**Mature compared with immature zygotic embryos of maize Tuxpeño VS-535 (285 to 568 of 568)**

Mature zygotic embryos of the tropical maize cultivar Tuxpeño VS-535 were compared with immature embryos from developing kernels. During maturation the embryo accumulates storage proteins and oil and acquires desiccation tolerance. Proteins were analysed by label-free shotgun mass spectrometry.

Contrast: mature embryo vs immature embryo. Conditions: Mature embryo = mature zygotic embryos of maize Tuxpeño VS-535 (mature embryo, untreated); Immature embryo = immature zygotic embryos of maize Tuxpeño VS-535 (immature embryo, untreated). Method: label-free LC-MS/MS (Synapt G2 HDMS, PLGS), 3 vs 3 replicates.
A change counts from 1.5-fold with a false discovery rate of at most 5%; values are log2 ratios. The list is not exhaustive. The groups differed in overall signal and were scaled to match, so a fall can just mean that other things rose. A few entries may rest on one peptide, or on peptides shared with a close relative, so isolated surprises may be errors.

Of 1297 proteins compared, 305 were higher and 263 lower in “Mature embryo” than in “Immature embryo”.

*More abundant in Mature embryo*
Superoxide dismutase (Zm00014a_014906) [A0A3L6DNT3]: +1.6, 3/3 agree; Pyruvate orthophosphate dikinase1 (ZEAMMB73_Zm00001d038163) [A0A1D6M427]: +1.6, 3/3 agree; Pyruvate_ phosphate dikinase (ppdk) [B8YDC0]: +1.6, 3/3 agree; Pyruvate orthophosphate dikinase 1 (PPDK1) [E9NQE5]: +1.5, 3/3 agree; Pyruvate_ phosphate dikinase (C5IHD9): +1.5, 3/3 agree; Glyoxylase1 (ZEAMMB73_Zm00001d024245) [A0A1D6IYD6]: +1.5, 3/3 agree; pyruvate, phosphate dikinase (B7ZYP6): +1.5, 3/3 agree; Pyruvate_ phosphate dikinase 1_ chloroplastic (PPDK1_1) [A0A3L6EDS2]: +1.5, 3/3 agree; Pyruvate_ phosphate dikinase (C5IHD3): +1.5, 3/3 agree; Pyruvate_ phosphate dikinase (C5IHD1): +1.5, 3/3 agree; Pyruvate_ phosphate dikinase (C5IHC7): +1.5, 3/3 agree; Pyruvate_ phosphate dikinase (C5IHF1): +1.5, 3/3 agree; Lactoylglutathione lyase (B6TPH0): +1.5, 3/3 agree; Pyruvate_ phosphate dikinase (C5IHD5): +1.5, 3/3 agree; Alcohol dehydrogenase 2 (ADH2) [A0A3L6F9B8]: +1.4, 3/3 agree; Lactoylglutathione lyase (LOC542115) [C0PK05]: +1.4, 3/3 agree.
Alcohol dehydrogenase 2 (ZEAMMB73_Zm00001d049059) [B6SUD1]: +1.4, 3/3 agree; Superoxide dismutase [Mn] 3.3, mitochondrial (SODA.2) [P41979]: +1.4, 3/3 agree; Superoxide dismutase [Mn] 3.1, mitochondrial (SODA.4) [P09233]: +1.4, 3/3 agree; Pyruvate_ phosphate dikinase (C5IHD0): +1.4, 3/3 agree; USP family protein (LOC100282352) [B4FN17]: +1.4, 3/3 agree; aconitate hydratase (B4FIT6): +1.4, 3/3 agree; Putative USP family protein (ZEAMMB73_Zm00001d011125) [K7V2N6]: +1.4, 3/3 agree; Usp domain-containing protein (Zm00014a_011080) [A0A3L6DMP5]: +1.4, 3/3 agree; Pyruvate_ phosphate dikinase (C5IHD6): +1.3, 3/3 agree; Luminal-binding protein 3 (BIPE3_4) [A0A3L6DYK6]: +1.3, 3/3 agree; Alcohol dehydrogenase 1 (LOC542363) [A0A1D6L3D1]: +1.3, 3/3 agree; Heat shock 70 kDa protein 14 (ZEAMMB73_Zm00001d018975) [A0A1D6HTR0]: +1.3, 3/3 agree; Cytosolic orthophosphate dikinase (C5IHE5): +1.3, 3/3 agree; Cytosolic orthophosphate dikinase (C5IHE6): +1.3, 3/3 agree; Heat shock 70 kDa protein 14 (ZEAMMB73_Zm00001d018953) [A0A1D6HTL5]: +1.3, 3/3 agree; Cysteine synthase (Zm00014a_037411) [A0A317Y5U6]: +1.3, 3/3 agree.
Alcohol dehydrogenase 1 (ZEAMMB73_Zm00001d033931) [A0A1D6L3D5]: +1.3, 3/3 agree; Pyruvate_ phosphate dikinase (C5IHC9): +1.3, 3/3 agree; Protein disulfide-isomerase (PDI_0) [A0A3L6F8B4]: +1.3, 3/3 agree; Cysteine synthase2 (ZEAMMB73_Zm00001d031136) [A0A1D6KGP0]: +1.3, 3/3 agree; Alcohol dehydrogenase (ADH1) [Q41766]: +1.3, 3/3 agree; Cytosolic orthophosphate dikinase (C5IHF0): +1.3, 3/3 agree; USP family protein (ZEAMMB73_Zm00001d037573) [A0A1D6LZ57]: +1.2, 3/3 agree; Alcohol dehydrogenase 1 (adh1A) [Q5GA23]: +1.2, 3/3 agree; Cytosolic orthophosphate dikinase (C5IHE9): +1.2, 3/3 agree; Aspartate aminotransferase (Os01g0760600) [A0A3L6FA48]: +1.2, 3/3 agree; Protein disulfide-isomerase (ZEAMMB73_Zm00001d049099) [A0A1D6PSC4]: +1.1, 3/3 agree; Usp domain-containing protein (Zm00014a_035960) [A0A3L6ECB5]: +1.1, 3/3 agree; Cysteine synthase (LOC542438) [B8A377]: +1.1, 3/3 agree; Protein disulfide-isomerase (PDIL1-1) [Q5EUE1]: +1.1, 3/3 agree; Cysteine synthase (P80608): +1.1, 3/3 agree; USP family protein (B6TC12): +1.1, 3/3 agree.
Alanine aminotransferase 2 mitochondrial (B4FG03): +1.1, 3/3 agree; Growth-regulating factor (B4FI68): +1.1, 3/3 agree; Aspartate aminotransferase (LOC100273311) [B4FUH2]: +1.1, 3/3 agree; Protein disulfide-isomerase (PDI) [P52588]: +1.1, 3/3 agree; Aspartate aminotransferase (ZEAMMB73_Zm00001d043382) [A0A1D6NB04]: +1.1, 3/3 agree; Alcohol dehydrogenase class-3 (FDH) [P93629]: +1.1, 3/3 agree; Aconitate hydratase (Os08g0191100_0) [A0A3L6EZ93]: +1.1, 3/3 agree; S-(hydroxymethyl)glutathione dehydrogenase (B6TC62): +1.1, 3/3 agree; Aconitate hydratase (ZEAMMB73_Zm00001d049409) [A0A1D6PUL3]: +1.0, 3/3 agree; Alcohol dehydrogenase class-3 (FDH_1) [A0A3L6EIA5]: +1.0, 3/3 agree; Protein disulfide-isomerase (A5A5E7): +1.0, 3/3 agree; 40S ribosomal protein S14 (B6UHC8): +1.0, 3/3 agree; 40S ribosomal protein S14 (ZEAMMB73_Zm00001d046583) [B6T522]: +1.0, 3/3 agree; Annexin (ANNAT7) [A0A3L6E9N5]: +1.0, 3/3 agree; Pyruvate orthophosphate dikinase2 (ZEAMMB73_Zm00001d010321) [A0A1D6FQF0]: +1.0, 3/3 agree; UDP-glucose 6-dehydrogenase (UGD5_0) [A0A317Y968]: +1.0, 3/3 agree.
Aconitate hydratase (LOC100216599) [A0A1D6PUK8]: +1.0, 3/3 agree; UDP-glucose 6-dehydrogenase (LOC100282847) [B7ZYX8]: +1.0, 3/3 agree; UDP-glucose 6-dehydrogenase 5 (UGD5_1) [A0A3L6EK18]: +1.0, 3/3 agree; Annexin (LOC542749) [Q43863]: +1.0, 3/3 agree; UTP--glucose-1-phosphate uridylyltransferase (UGPA_3) [A0A3L6ESA4]: +1.0, 3/3 agree; UDP-glucose 6-dehydrogenase (B6TBY8): +1.0, 3/3 agree; Usp domain-containing protein (B4FH47): +1.0, 3/3 agree; Glutathione S-transferase GSTF2 (B6U1A7): +1.0, 3/3 agree; Glutathione S-transferase 1 (ZEAMMB73_Zm00001d012675) [B6SKA0]: +1.0, 3/3 agree; Tubulin beta chain (TUBB7_2) [A0A3L6EHQ9]: +0.9, 3/3 agree; Tubulin beta chain (TUBB7_0) [A0A317YBV1]: +0.9, 3/3 agree; Tubulin beta chain (ZEAMMB73_Zm00001d034022) [A0A1D6L4K1]: +0.9, 3/3 agree; S-(hydroxymethyl)glutathione dehydrogenase (ZEAMMB73_Zm00001d018468) [B4F8B9]: +0.9, 3/3 agree; Truncated cytosolic orthophosphate dikinase (C5IHC5): +0.9, 3/3 agree; Glutathione S-transferase 1 (GST1) [A0A3L6DUZ9]: +0.9, 3/3 agree; Tubulin beta-3 chain (TUBB3_1) [A0A3L6EKA4]: +0.9, 3/3 agree.
Nucleoside diphosphate kinase (NDPK1) [A0A317Y448]: +0.9, 3/3 agree; UTP--glucose-1-phosphate uridylyltransferase (LOC100382295) [C0P429]: +0.9, 3/3 agree; Malic enzyme (ZEAMMB73_Zm00001d012764) [A0A1D6GCA1]: +0.9, 3/3 agree; Pyruvate_ phosphate dikinase 2 (PPDK2) [A0A3L6DVY3]: +0.9, 3/3 agree; Phosphoenolpyruvate carboxylase3 (ZEAMMB73_Zm00001d020057) [A0A1D6I1V3]: +0.9, 3/3 agree; ATP synthase subunit alpha_ mitochondrial (ATPA_1) [A0A3L6ENI5]: +0.9, 3/3 agree; UTP--glucose-1-phosphate uridylyltransferase (LOC100191463) [B6T4R3]: +0.9, 3/3 agree; Phosphoenolpyruvate carboxylase 2 (PEP4) [A0A3L6DYP7]: +0.9, 3/3 agree; UTP--glucose-1-phosphate uridylyltransferase (ZEAMMB73_Zm00001d006309) [A0A1D6EUP8]: +0.9, 3/3 agree; UDP-glucose 6-dehydrogenase (LOC100279549) [B6T9P0]: +0.9, 3/3 agree; Alanine aminotransferase 2 mitochondrial (LOC100193705) [A0A1D6KCZ2]: +0.9, 3/3 agree; Alanine aminotransferase 2 (ALA2_3) [A0A317YIT9]: +0.9, 3/3 agree; UTP--glucose-1-phosphate uridylyltransferase (LOC100191846) [B4FAD9]: +0.9, 3/3 agree; Tubulin beta chain (TUBB3_0) [A0A317Y6K3]: +0.8, 3/3 agree; Elongation factor 1-alpha (EF1) [A0A3L6DWS0]: +0.8, 3/3 agree; UDP-glucose 6-dehydrogenase (B7ZYP5): +0.8, 3/3 agree.
Malic enzyme (MAOX_2) [A0A3L6DW18]: +0.8, 2/2 agree; Malic enzyme (me) [O50015]: +0.8, 3/3 agree; 40S ribosomal protein S16 (RPS16A_1) [A0A3L6G249]: +0.8, 3/3 agree; Aconitate hydratase (LOC100304315) [A0A1D6PJL0]: +0.8, 3/3 agree; Aconitate hydratase (Zm00014a_013916) [A0A3L6DC48]: +0.8, 3/3 agree; Alanine aminotransferase 2 (B6TBZ8): +0.8, 3/3 agree; UTP--glucose-1-phosphate uridylyltransferase (ZEAMMB73_Zm00001d021421) [A0A1D6IAS8]: +0.8, 3/3 agree; UTP--glucose-1-phosphate uridylyltransferase (UGPA_1) [A0A3L6E585]: +0.8, 3/3 agree; Aconitate hydratase (ZEAMMB73_Zm00001d048358) [A0A1D6PJK9]: +0.8, 3/3 agree; Malic enzyme (Q5G1U0): +0.8, 2/2 agree; Alanine aminotransferase 2 (ALA2_2) [A0A3L6EGC6]: +0.8, 3/3 agree; Ricin B-like lectin R40G2 (R40G2_0) [A0A3L6DXA0]: +0.8, 3/3 agree; Hydroxyproline-rich glycoprotein family protein (ZEAMMB73_Zm00001d022421) [A0A1D6IMH7]: +0.8, 3/3 agree; Elongation factor 1-alpha 2 (ZEAMMB73_Zm00001d009887) [A0A1D6FMY1]: +0.8, 3/3 agree; Tubulin beta chain (TUBB7_1) [A0A3L6E6A6]: +0.8, 3/3 agree; Tubulin beta chain (ZEAMMB73_Zm00001d046996) [A0A1D6P5U4]: +0.8, 3/3 agree.
Alanine aminotransferase (alt) [O82443]: +0.8, 3/3 agree; ATP synthase subunit 1 (ZEAMMB73_Zm00001d016118) [A0A1D6H5I4]: +0.8, 3/3 agree; Aconitate hydratase 1 (ZEAMMB73_Zm00001d027558) [A0A1D6JN03]: +0.8, 3/3 agree; Hydroxyproline-rich glycoprotein family protein (B6SS31): +0.7, 3/3 agree; Alanine aminotransferase5 (LOC100282849) [A0A1D6GRB4]: +0.7, 3/3 agree; Aconitate hydratase (LOC100304277) [A0A1D6JMZ9]: +0.7, 3/3 agree; ATP synthase subunit alpha (ATPA_0) [A0A3L6FLE3]: +0.7, 3/3 agree; Myosin family protein with Dil domain (ZEAMMB73_Zm00001d011713) [A0A1D6G393]: +0.7, 2/2 agree; Tubulin beta chain (TUBB2_2) [A0A3L6DW38]: +0.7, 3/3 agree; Putative aconitate hydratase_ cytoplasmic (Zm00014a_014851) [A0A317Y6F2]: +0.7, 3/3 agree; Ketol-acid reductoisomerase (ZEAMMB73_Zm00001d009638) [A0A1D6FKV6]: +0.7, 3/3 agree; Tubulin beta chain (ZEAMMB73_Zm00001d015348) [A0A1D6H1F3]: +0.7, 3/3 agree; ATP synthase subunit alpha (atp1) [Q1KKB1]: +0.7, 3/3 agree; ATP synthase subunit alpha (atp1-a2) [Q6R987]: +0.7, 3/3 agree; ATP-dependent DNA helicase (ZEAMMB73_Zm00001d040704) [A0A1D6MSC2]: +0.7, 3/3 agree; Tubulin beta chain (ZEAMMB73_Zm00001d027295) [A0A1D6JK40]: +0.7, 3/3 agree.
Ketol-acid reductoisomerase_ chloroplastic (Os05g0573700_4) [A0A3L6DMT8]: +0.6, 3/3 agree; ATP synthase subunit alpha, mitochondrial (ATPA) [P05494]: +0.6, 3/3 agree; Triosephosphate isomerase cytosolic (ZEAMMB73_Zm00001d030216) [A0A1D6KAX1]: +0.6, 3/3 agree; Alanine aminotransferase5 (ZEAMMB73_Zm00001d014258) [A0A1D6GRA6]: +0.6, 3/3 agree; 11S globulin seed storage protein 2 (11S2) [A0A3L6E818]: +0.6, 3/3 agree; Legumin-like protein (B6TFX9): +0.6, 3/3 agree; UTP--glucose-1-phosphate uridylyltransferase (UGPA_0) [A0A3L6G418]: +0.6, 3/3 agree; ATP-dependent DNA helicase (CDC48_1) [A0A317YBF8]: +0.6, 3/3 agree; Tubulin beta chain (TUBB2_4) [A0A3L6DKH6]: +0.6, 3/3 agree.

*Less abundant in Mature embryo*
14-3-3-like protein (LOC103643291) [B6SRI4]: -1.0, 3/3 agree; 14-3-3-like protein (Q6PLR9): -1.0, 3/3 agree; Transketolase 1 (ZEAMMB73_Zm00001d045451) [A0A1D6NVZ7]: -1.0, 3/3 agree; 2_3-bisphosphoglycerate-independent phosphoglycerate mutase (LOC542578) [B8A306]: -1.0, 3/3 agree; RuBisCO large subunit-binding protein subunit beta_ chloroplastic (Zm00014a_001578) [A0A3L6DCR4]: -1.0, 3/3 agree; Uncharacterized protein (A0A1X8LQR9): -1.0, 3/3 agree; Uncharacterized protein (A0A1X8LQR7): -1.0, 3/3 agree; Triose phosphate isomerase5 (ZEAMMB73_Zm00001d012407) [A0A1D6G8L4]: -1.0, 3/3 agree; Actin-1 (Zm00014a_027682) [A0A3L6FQH0]: -1.0, 3/3 agree; 2,3-bisphosphoglycerate-independent phosphoglycerate mutase (P30792): -1.0, 3/3 agree; 2_3-bisphosphoglycerate-independent phosphoglycerate mutase (PMGI_4) [A0A3L6DPC2]: -1.0, 3/3 agree; Enolase 1 (ENO1_5) [A0A3L6DHT0]: -1.0, 3/3 agree; Enolase 1 (ENO1) [P26301]: -0.9, 3/3 agree; RuBisCO large subunit-binding protein subunit beta (B6SH83): -0.9, 3/3 agree; Transket_pyr domain-containing protein (B4G177): -0.9, 3/3 agree; Actin (Maz63) [P93638]: -0.9, 3/3 agree; 14-3-3-like protein GF14-C (GF14C_4) [A0A3L6E947]: -0.9, 2/2 agree; 14-3-3-like protein GF14-C (Zm00014a_015572) [A0A3L6EYY9]: -0.9, 3/3 agree; Enolase 1 (ENO1_4) [A0A3L6EA14]: -0.9, 3/3 agree; Actin (Maz89) [P93634]: -0.9, 3/3 agree; Enolase (ZEAMMB73_Zm00001d036086) [A0A1D6LKN6]: -0.9, 3/3 agree; Transketolase_ chloroplastic (TKTC_1) [A0A3L6DGL9]: -0.9, 3/3 agree; Actin-7 (ACT7_8) [A0A3L6FJU1]: -0.9, 3/3 agree; Actin (Maz56) [P93639]: -0.9, 3/3 agree; Actin-7 (LOC100281811) [B6SZ83]: -0.9, 3/3 agree; Actin-7 (ZEAMMB73_Zm00001d034421) [A0A1R3MNR4]: -0.9, 3/3 agree.
Uncharacterized protein (A0A1X8LRQ5): -0.9, 3/3 agree; Uncharacterized protein (A0A1X8LR70): -0.9, 3/3 agree; 14-3-3-like protein (LOC100285226) [B6U284]: -0.9, 3/3 agree; Ascorbate peroxidase-like protein (ZEAMMB73_Zm00001d047757) [A0A1D6PD08]: -0.9, 3/3 agree; Malate dehydrogenase (B6SLL8): -0.9, 3/3 agree; L-ascorbate peroxidase 2 cytosolic (ZEAMMB73_Zm00001d051769) [A0A1D6Q9R4]: -0.9, 3/3 agree; PEROXIDASE_4 domain-containing protein (Zm00014a_021056) [A0A3L6E4W9]: -0.9, 3/3 agree; Thiolase (FGENESH_26) [A0A1P8YYJ9]: -0.9, 2/2 agree; Chaperonin 60 subunit beta 2 chloroplastic (ZEAMMB73_Zm00001d045544) [A0A1D6NWP6]: -0.9, 3/3 agree; Actin-1 (B4FV86): -0.9, 3/3 agree; Actin (Maz83) [P93636]: -0.9, 3/3 agree; 23-bisphosphoglycerate-independent phosphoglycerate mutase 1 (ZEAMMB73_Zm00001d037501) [A0A1D6LYA3]: -0.9, 2/2 agree; Uncharacterized protein (A0A1X8FXB2): -0.9, 3/3 agree; Enolase_N domain-containing protein (ZEAMMB73_Zm00001d037152) [A0A1D6LUX6]: -0.9, 2/2 agree; PEROXIDASE_4 domain-containing protein (B4FS18): -0.9, 3/3 agree; Malate dehydrogenase (MDHC_0) [A0A317YK77]: -0.9, 3/3 agree; Malate dehydrogenase, cytoplasmic (Q08062): -0.9, 3/3 agree; L-ascorbate peroxidase 1_ cytosolic (APX1_0) [A0A3L6ENY6]: -0.9, 3/3 agree; Chaperonin 60 subunit beta 2 chloroplastic (LOC542185) [C0P530]: -0.9, 3/3 agree; HSP protein (ZEAMMB73_Zm00001d052855) [A0A1D6QKI4]: -0.9, 3/3 agree; L-ascorbate peroxidase 1_ cytosolic (APX1_8) [A0A317YAU5]: -0.8, 3/3 agree; Chaperonin 60 subunit beta 2 chloroplastic (ZEAMMB73_Zm00001d035937) [A0A1D6LJS9]: -0.8, 3/3 agree; Ketol-acid reductoisomerase (LOC100193695) [B4FFZ2]: -0.8, 3/3 agree; L-ascorbate peroxidase 1_ cytosolic (APX1_2) [A0A3L6F7F8]: -0.8, 3/3 agree; 14-3-3-like protein (B6TDI1): -0.8, 3/3 agree; Elongation factor 1-beta (ZEAMMB73_Zm00001d022134) [A0A1D6IJJ1]: -0.8, 3/3 agree.
Elongation factor 1-delta 1 (B6SIJ5): -0.8, 3/3 agree; Chaperonin 60 subunit beta 1_ chloroplastic (CPN60B1) [A0A3L6EER7]: -0.8, 3/3 agree; APx1-Cytosolic Ascorbate Peroxidase (B6UB73): -0.8, 3/3 agree; L-ascorbate peroxidase 2 cytosolic (ZEAMMB73_Zm00001d008414) [A0A1D6FCM2]: -0.8, 3/3 agree; Putative acetyl-CoA acetyltransferase cytosolic 2 (ZEAMMB73_Zm00001d047224) [A0A1D6P7W8]: -0.8, 3/3 agree; L-ascorbate peroxidase 2 cytosolic (ZEAMMB73_Zm00001d030685) [A0A1D6KDY5]: -0.8, 3/3 agree; L-ascorbate peroxidase 2 cytosolic (ZEAMMB73_Zm00001d020786) [A0A1D6I684]: -0.8, 3/3 agree; L-ascorbate peroxidase 2 cytosolic (ZEAMMB73_Zm00001d054096) [A0A1D6QVA2]: -0.8, 3/3 agree; Biotin synthase (BIO2_0) [A0A317YJZ7]: -0.8, 2/2 agree; Triosephosphate isomerase_ cytosolic (Zm00014a_015155) [A0A3L6DT24]: -0.8, 3/3 agree; Actin-3 (Zm00014a_019795) [A0A317YDH8]: -0.8, 3/3 agree; CCT-beta (B4F8E0): -0.8, 3/3 agree; 23-bisphosphoglycerate-independent phosphoglycerate mutase 1 (ZEAMMB73_Zm00001d043086) [A0A1D6N8I8]: -0.8, 3/3 agree; Actin-7 (ZEAMMB73_Zm00001d034761) [A0A1D6LAN8]: -0.8, 3/3 agree; Acetoacetyl CoA thiolase (Q9XHH0): -0.8, 3/3 agree; Heat shock protein 81-1 (HSP81-1_2) [A0A317Y293]: -0.8, 3/3 agree; APx1-Cytosolic Ascorbate Peroxidase (POD1) [B6U9S6]: -0.8, 3/3 agree; Actin-7 (LOC100273404) [B4FVB1]: -0.8, 3/3 agree; Phosphoglycerate kinase (Pgk-2) [Q84JX6]: -0.8, 3/3 agree; RuBisCO large subunit-binding protein subunit beta_ chloroplastic (RUBB_1) [A0A3L6EXQ7]: -0.8, 3/3 agree; L-ascorbate peroxidase 1_ cytosolic (APX1_7) [A0A317YFV6]: -0.8, 3/3 agree; Ascorbate peroxidase homolog3 (ZEAMMB73_Zm00001d028709) [A0A1D6JYW7]: -0.8, 3/3 agree; Stearoyl-[acyl-carrier-protein] 9-desaturase 2_ chloroplastic (SSI2_0) [A0A3L6FEH6]: -0.8, 3/3 agree; Acyl-desaturase (B6TYP2): -0.8, 3/3 agree; Uncharacterized protein (ZEAMMB73_Zm00001d038867) [A0A1D6MBH1]: -0.8, 3/3 agree; Acetyl-CoA acetyltransferase_ cytosolic 1 (B6TCA2): -0.8, 3/3 agree.
23-bisphosphoglycerate-independent phosphoglycerate mutase 1 (LOC100381658) [C0HHU2]: -0.8, 3/3 agree; Elongation factor 1-gamma 3 (B6TGB2): -0.8, 3/3 agree; Elongation factor gamma1 (ZEAMMB73_Zm00001d036959) [A0A1D6LSP2]: -0.8, 3/3 agree; Heat shock protein 81-1 (HSP81-1_1) [A0A3L6E486]: -0.8, 3/3 agree; Phosphoglycerate kinase (Zm00014a_014246) [A0A3L6ELF9]: -0.8, 3/3 agree; Heat shock protein 90-2 (ZEAMMB73_Zm00001d020898) [A0A1D6I6T7]: -0.7, 3/3 agree; 40S ribosomal protein S2-4 (RPS2D_1) [A0A3L6E3A4]: -0.7, 2/2 agree; Inositol-3-phosphate synthase (Zm00014a_016164) [A0A317YDB5]: -0.7, 2/2 agree; Thiolase1 (ZEAMMB73_Zm00001d031212) [A0A1D6KGY0]: -0.7, 3/3 agree; Elongation factor 1-gamma 2 (Os02g0220500_1) [A0A3L6E6H8]: -0.7, 3/3 agree; 2_3-bisphosphoglycerate-independent phosphoglycerate mutase (PMGI_7) [A0A3L6FFF6]: -0.7, 3/3 agree; Actin-1 (Zm00014a_026726) [A0A3L6ERH1]: -0.7, 3/3 agree; Vacuolar proton pump subunit B (LOC100286306) [B6UHI4]: -0.7, 2/2 agree; Vacuolar proton pump subunit B (VATB1_1) [A0A3L6E933]: -0.7, 2/2 agree; Heat shock protein 90-2 (ZEAMMB73_Zm00001d031332) [A0A1D6KID1]: -0.7, 3/3 agree; Vacuolar proton pump subunit B (LOC100282598) [B6T9C0]: -0.7, 2/2 agree; Phosphoglycerate kinase (LOC100274579) [B4G0K4]: -0.7, 3/3 agree; Thiolase1 (LOC101202696) [B4FSN1]: -0.7, 3/3 agree; Aldolase-type TIM barrel family protein (LOC100284080) [B4FRC9]: -0.7, 2/2 agree; Pyrophosphate--fructose 6-phosphate 1-phosphotransferase subunit alpha 2 (ZEAMMB73_Zm00001d017830) [A0A1D6HI51]: -0.7, 3/3 agree; Putative TCP-1/cpn60 chaperonin family protein isoform 1 (ZEAMMB73_Zm00001d054089) [K7UGR2]: -0.7, 3/3 agree; L-ascorbate peroxidase 2 cytosolic (ZEAMMB73_Zm00001d022383) [A0A1D6ILX2]: -0.7, 3/3 agree; Uncharacterized protein (A0A1X8C9D1): -0.7, 3/3 agree; Elongation factor 1-beta (Os07g0662500) [A0A3L6DVP0]: -0.7, 3/3 agree; Heat shock protein 90-2 (LOC100272368) [A0A1D6I6T8]: -0.7, 3/3 agree; Acetyl-CoA acetyltransferase_ cytosolic 1 (Zm00014a_003497) [A0A317YB44]: -0.7, 3/3 agree.
40S ribosomal protein SA (B6TIC4): -0.7, 3/3 agree; Heat shock protein 82 (HSP82) [A0A3L6G9N9]: -0.7, 3/3 agree; Actin-7 (LOC100283878) [B4FRH8]: -0.7, 3/3 agree; Tubulin alpha chain (Q9LKY5): -0.7, 3/3 agree; Actin-7 (Zm00014a_035183) [A0A3L6F536]: -0.7, 3/3 agree; Elongation factor 1-beta (ZEAMMB73_Zm00001d022513) [B6SLK4]: -0.7, 3/3 agree; Heat shock protein 90 (HSP90-1) [C1K9J1]: -0.7, 3/3 agree; Heat shock protein 90 kDa (LOC100196928) [C0P4Q3]: -0.7, 3/3 agree; Acyl-desaturase (LOC100192652) [B6T7F2]: -0.7, 3/3 agree; Elongation factor 1-beta (B6T1G9): -0.7, 3/3 agree; HATPase_c domain-containing protein (C0PLZ0): -0.7, 3/3 agree; Heat shock protein 81-1 (HSP81-1_0) [A0A3L6F8S8]: -0.7, 3/3 agree; Actin-2 (Zm00014a_014370) [A0A3L6EW73]: -0.7, 3/3 agree; L-ascorbate peroxidase 2 cytosolic (ZEAMMB73_Zm00001d006056) [A0A1D6ESJ9]: -0.7, 3/3 agree; Transaldolase (tal_1) [A0A3L6DQJ9]: -0.7, 2/2 agree; Actin-7 (LOC100381643) [C0HHR4]: -0.6, 3/3 agree; Actin-2 (Zm00014a_009975) [A0A317YEZ6]: -0.6, 3/3 agree; Actin-2 (LOC100280540) [B6SI11]: -0.6, 3/3 agree; Acyl-desaturase (B6SNC1): -0.6, 3/3 agree; Actin (Q19R76): -0.6, 3/3 agree; Stearoyl-[acyl-carrier-protein] 9-desaturase 2_ chloroplastic (SSI2_1) [A0A3L6DJ98]: -0.6, 3/3 agree; Actin (Maz81) [P93637]: -0.6, 3/3 agree; CSD transcription factor (CSD4) [B6TP60]: -0.6, 3/3 agree; Tubulin alpha chain (ZEAMMB73_Zm00001d048065) [K7VKH1]: -0.6, 3/3 agree; Tubulin alpha chain (TUBA2_0) [A0A3L6DBI4]: -0.6, 3/3 agree; Actin-7 (ZEAMMB73_Zm00001d011086) [A0A1D6FW12]: -0.6, 3/3 agree.
Putative acetyl-CoA acetyltransferase_ cytosolic 2 (At5g47720) [A0A3L6DAD5]: -0.6, 3/3 agree; Stearoyl-acyl-carrier-protein desaturase2 (ZEAMMB73_Zm00001d012033) [A0A1D6G651]: -0.6, 3/3 agree; ATP citrate synthase (C0HIN7): -0.6, 2/2 agree; Cl27608_1 (B4FC53): -0.6, 3/3 agree; Protein MEI2-like 1 (ZEAMMB73_Zm00001d008437) [A0A1D6FCY6]: -0.6, 3/3 agree; Hsp70 protein (hsp) [Q9S986]: -0.6, 3/3 agree; Histone H4 (H4_14) [A0A3L6ETW4]: -0.6, 3/3 agree; 14-3-3-like protein GF14-D (GF14D_0) [A0A3L6EZ34]: -0.6, 3/3 agree; Triosephosphate isomerase_ cytosolic (B6SMV7): -0.6, 3/3 agree; Actin-7 (LOC100191561) [B4F989]: -0.6, 3/3 agree; Actin-7 (ZEAMMB73_Zm00001d035722) [A0A1D6LI44]: -0.6, 3/3 agree; Actin-7 (LOC100304239) [C0HDZ6]: -0.6, 3/3 agree; Actin-7 (ZEAMMB73_Zm00001d004855) [A0A1D6EHT1]: -0.6, 3/3 agree; Actin-7 (ZEAMMB73_Zm00001d011087) [A0A1D6FW13]: -0.6, 3/3 agree; Stearoyl-acyl carrier protein desaturase-1 (SAD1) [B4F9Q1]: -0.6, 3/3 agree; Histone H4 (H4_4) [A0A3L6DU77]: -0.6, 3/3 agree; Actin-97 (AC97_3) [A0A3L6EDH5]: -0.6, 3/3 agree.